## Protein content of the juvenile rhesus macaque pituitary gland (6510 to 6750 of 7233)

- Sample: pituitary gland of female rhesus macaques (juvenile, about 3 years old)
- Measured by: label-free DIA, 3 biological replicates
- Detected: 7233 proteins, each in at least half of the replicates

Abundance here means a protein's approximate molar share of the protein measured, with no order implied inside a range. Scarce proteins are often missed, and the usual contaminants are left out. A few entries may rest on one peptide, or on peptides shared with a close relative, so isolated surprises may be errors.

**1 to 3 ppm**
- A0A1D5Q230
- A0A1D5Q3F0
- A0A1D5Q647
- A0A1D5Q6K3
- A0A1D5Q730
- A0A1D5QBC9
- A0A1D5QG72
- A0A1D5QHH6
- A0A1D5QK86
- A0A1D5QNK9
- A0A1D5QUL1
- A0A1D5QUL6
- A0A1D5QVV4
- A0A1D5QZX3
- A0A1D5R126
- A0A1D5R2V6
- A0A1D5R3Z0
- A0A1D5R6V8
- A0A1D5R788
- A0A1D5R9U5
- A0A1D5RA99
- A0A1D5RAY5
- A0A1D5RDJ1
- A0A1D5RHK8
- ACBD6, Acyl-CoA-binding domain-containing protein 6
- ACOX2, Acyl-coenzyme A oxidase
- ADAM15, ADAM metallopeptidase domain 15
- ADHFE1, Hydroxyacid-oxoacid transhydrogenase, mitochondrial
- ADPRH, ADP-ribosylhydrolase ARH1
- AGTPBP1, Cytosolic carboxypeptidase 1
- AHDC1, AT-hook DNA binding motif containing 1
- AKT2, non-specific serine/threonine protein kinase
- AMN1, Protein AMN1 homolog
- ANAPC5, Anaphase-promoting complex subunit 5
- ANKDD1A, Ankyrin repeat and death domain containing 1A
- APBB1, Amyloid beta protein binding family B member 1
- ARRDC1, Arrestin domain-containing protein 1
- ARSB, Arylsulfatase B
- ASPN, Asporin
- ATG9A, Autophagy-related protein 9
- ATN1, Atrophin 1
- BRD8, Bromodomain-containing protein 8
- C19H19orf47, Chromosome 19 C19orf47 homolog
- C1QB, Complement C1q B chain
- C7orf27, BRCA1-associated ATM activator 1
- CACUL1, CDK2 associated cullin domain 1
- CALCRL, Calcitonin gene-related peptide type 1 receptor
- CASD1, N-acetylneuraminate (7)9-O-acetyltransferase
- CCDC50, Coiled-coil domain containing 50
- CDC42EP2, Cdc42 effector protein 2
- CDH5, Cadherin 5
- CDK14, Cyclin-dependent kinase 14
- CEP83, Centrosomal protein 83
- CNOT6L, poly(A)-specific ribonuclease
- CPEB4, Cytoplasmic polyadenylation element binding protein 4
- CRP, Pentraxin family member
- CTTNBP2NL, CTTNBP2 N-terminal like
- CWC27, Spliceosome-associated protein CWC27 homolog
- DCUN1D3, DCN1-like protein
- DDX60, RNA helicase
- DEPTOR, DEP domain-containing mTOR-interacting protein
- DGKQ, Diacylglycerol kinase
- DIP2C, Disco-interacting protein 2 homolog C
- DPH1, 2-(3-amino-3-carboxypropyl)histidine synthase subunit 1
- DPH2, 2-(3-amino-3-carboxypropyl)histidine synthase subunit 2
- DPP9, dipeptidyl-peptidase IV
- DYNC2I1, Cytoplasmic dynein 2 intermediate chain 1
- EGK_00434, Sodium/hydrogen exchanger
- EGK_01094, Probable ATP-dependent RNA helicase DDX20
- EGK_05604, Large ribosomal subunit protein uL30m
- EGK_07223, Retinoic acid receptor RXR
- EGK_07271, EF-hand domain-containing protein
- EGK_11325, ADP-ribosylhydrolase ARH1
- EGK_11884, Phosphatidylinositol 4,5-bisphosphate 3-kinase catalytic subunit alpha isoform
- EGK_12364, Transducin beta-like protein 3
- EGK_12807, Metallothionein
- EGK_13433, Protein sidekick-1
- EGK_13748, Large ribosomal subunit protein bL32m
- EGK_14004, DUF4097 domain-containing protein
- EGK_14326, Retinoic acid receptor responder protein 2
- EGK_14763, Antigen peptide transporter 2
- EGK_15226, Synaptojanin-2
- EGK_15363, Receptor-type tyrosine-protein phosphatase kappa
- EGK_15924, SWI/SNF-related matrix-associated actin-dependent regulator of chromatin subfamily A containing DEAD/H box 1
- EGK_17348, eIF-2-alpha kinase GCN2
- EGK_17836, CREB-regulated transcription coactivator 3
- EGK_21107, FAM50A/XAP5 C-terminal domain-containing protein
- EIF4E3, Eukaryotic translation initiation factor 4E type 3
- ELF2, E74 like ETS transcription factor 2
- ELMO2, Engulfment and cell motility 2
- EPB41L4A, Band 4.1-like protein 4A
- EPN2, Epsin 2
- F6Q8F4
- F6QHU6
- F6R6H5
- F6REP5
- F6SE63
- F6TB74
- F6TW09
- F6UYR1
- F6YPM4
- F6ZGU1
- F6ZP82
- F7A2P7, 40-kDa huntingtin-associated protein
- F7A4L9
- F7AX91
- F7EU71
- F7F0T6
- F7FQT4, Tetratricopeptide repeat protein 30
- F7G7H4
- F7HG72
- FCHO2, F-BAR domain only protein 2
- FHIP1B, FHF complex subunit HOOK-interacting protein 1B
- FKRP, Ribitol-5-phosphate transferase
- FOXO3, Forkhead box O3
- GAD2, Glutamate decarboxylase 2
- GNG3, Guanine nucleotide-binding protein subunit gamma
- GPRASP1, G protein-coupled receptor associated sorting protein 1
- GRB10, Growth factor receptor bound protein 10
- GSE1, Gse1 coiled-coil protein
- GTF2H2, General transcription factor IIH subunit
- GULP1, PTB domain-containing engulfment adapter protein 1
- H9H2S9, Ig-like domain-containing protein
- HECW2, HECT-type E3 ubiquitin transferase
- HERC1, HECT-type E3 ubiquitin transferase
- HERC3, HECT-type E3 ubiquitin transferase
- HNRNPR, Heterogeneous nuclear ribonucleoprotein R isoform 1
- IFI44L, Interferon-induced protein 44-like
- IFIT1B, Interferon-induced protein with tetratricopeptide repeats 1B
- INSM1, Insulinoma-associated protein 1
- INTS12, Integrator complex subunit 12
- INTS14, Integrator complex subunit 14
- ITGAE, Nuclear cap-binding protein subunit 3
- IVNS1ABP, Influenza virus NS1A-binding protein
- KDM1B, [histone-H3]-N(6),N(6)-dimethyl-L-lysine(4) FAD-dependent demethylase
- KIF18A, Kinesin-like protein
- LARP4, La ribonucleoprotein 4
- LENG8, Leukocyte receptor cluster member 8
- LMO7, LIM domain 7
- LOC100425060, Single Ig IL-1-related receptor
- LOC719262, DNA polymerase
- LOC721200, Uncharacterized protein
- LYNX1, Ly-6/neurotoxin-like protein 1
- Mamu-DPA1, MHC class II protein
- Mamu-E, MHC class I antigen
- MAP3K4, Mitogen-activated protein kinase kinase kinase 4
- MARS2, Methionine--tRNA ligase, mitochondrial
- MED15, Mediator of RNA polymerase II transcription subunit 15
- MORN4, MORN repeat-containing protein 4
- MRPL36, Ribosomal protein
- MVB12B, Multivesicular body subunit 12B
- NAB1, NGFI-A-binding protein 1
- NANP, N-acylneuraminate-9-phosphatase
- NCOA2, Nuclear receptor coactivator
- NKTR, peptidylprolyl isomerase
- NOL6, Nucleolar protein 6
- NOP16, Nucleolar protein 16
- NPR2, Guanylate cyclase
- ORMDL3, ORMDL sphingolipid biosynthesis regulator 3
- PALLD, Myopalladin
- PARN, Poly(A)-specific ribonuclease PARN
- PARP2, Poly [ADP-ribose] polymerase
- PARP9, Poly(ADP-ribose) polymerase family member 9
- PDCD2L, Programmed cell death 2 like
- PDE4D, Phosphodiesterase
- PDYN, Proenkephalin-B
- PHKA2, Phosphorylase b kinase regulatory subunit
- PIK3R1, Phosphatidylinositol 3-kinase regulatory subunit alpha
- PIKFYVE, 1-phosphatidylinositol 3-phosphate 5-kinase
- PISD, Phosphatidylserine decarboxylase proenzyme, mitochondrial
- PLEKHA4, Pleckstrin homology domain containing A4
- POLD2, DNA polymerase delta subunit 2
- POLD3, DNA polymerase delta subunit 3
- POLR1B, Tubulin--tyrosine ligase
- PRKAB2, 5'-AMP-activated protein kinase subunit beta-2
- PRMT2, Protein arginine N-methyltransferase 2
- PRRC2B, Protein PRRC2B
- PTPRD, Receptor-type tyrosine-protein phosphatase delta
- Q9GLR2, Demidefensin-3
- RAB9B, small monomeric GTPase
- RAD17, Cell cycle checkpoint protein RAD17
- RADX, RPA1 related single stranded DNA binding protein, X-linked
- RANGRF, Ran guanine nucleotide release factor
- RASAL2, Ras GTPase-activating protein nGAP isoform 2
- RB1, Retinoblastoma-associated protein
- RBL2, Retinoblastoma-like protein 2
- RBMXL2, RBMX like 2
- RC3H2, RING-type E3 ubiquitin transferase
- REP15, RAB15 effector protein
- RFXAP, Regulatory factor X-associated protein
- RGP1, RGP1 homolog, RAB6A GEF complex partner 1
- RHPN2, Rhophilin-2
- RIF1, Telomere-associated protein RIF1
- RNF123, E3 ubiquitin-protein ligase RNF123
- ROR2, Receptor tyrosine kinase like orphan receptor 2
- RPS6KA4, non-specific serine/threonine protein kinase
- RRP15, RRP15-like protein
- RSRC2, Arginine/serine-rich coiled-coil protein 2
- RUFY3, Protein RUFY3 isoform 2
- SBF1, SET binding factor 1
- SEC16B, Protein transport protein sec16
- SELENOT, Selenoprotein T
- SFSWAP, Splicing factor SWAP
- SIPA1L1, Signal induced proliferation associated 1 like 1
- SLC22A18, Solute carrier family 22 member 18
- SLC22A23, Solute carrier family 22 member 23
- SLC25A21, Mitochondrial 2-oxodicarboxylate carrier
- SLC4A4, Anion exchange protein
- SPINDOC, Spindlin interactor and repressor of chromatin binding
- SPRED2, Sprouty-related, EVH1 domain-containing protein 2
- SSNA1, SS nuclear autoantigen 1
- STAT6, Signal transducer and activator of transcription
- STK36, Serine/threonine-protein kinase 36
- STK38, non-specific serine/threonine protein kinase
- SULF2, Extracellular sulfatase
- TAF10, Transcription initiation factor TFIID subunit 10
- TATDN3, Putative deoxyribonuclease TATDN3 isoform 1
- TBC1D22B, TBC1 domain family member 22B
- TBC1D9, TBC1 domain family member 9
- TENT5A, polynucleotide adenylyltransferase
- TGDS, dTDP-D-glucose 4,6-dehydratase
- TMEM131, Transmembrane protein 131
- TMEM9, Transmembrane protein 9
- TOE1, Target of EGR1 protein 1
- TRIM32, E3 ubiquitin-protein ligase TRIM32
- TSPAN15, Tetraspanin
- TSPAN8, Tetraspanin
- TUBGCP4, Gamma-tubulin complex component
- UHRF2, E3 ubiquitin-protein ligase UHRF
- UTP20, UTP20 small subunit processome component
- VWF, von Willebrand factor
- WDR36, WD repeat domain 36
- WNK3, Serine/threonine-protein kinase WNK3
- WWOX, WW domain-containing oxidoreductase
- YIF1B, Protein YIF1
- ZGPAT, Zinc finger CCCH-type with G patch domain-containing protein
- ZKSCAN4, Zinc finger protein 307
- ZMYM3, Zinc finger MYM-type containing 3
- ZMYM4, Zinc finger MYM-type containing 4
- ZNRF2, E3 ubiquitin-protein ligase ZNRF2
- ZZEF1, Zinc finger ZZ-type and EF-hand domain containing 1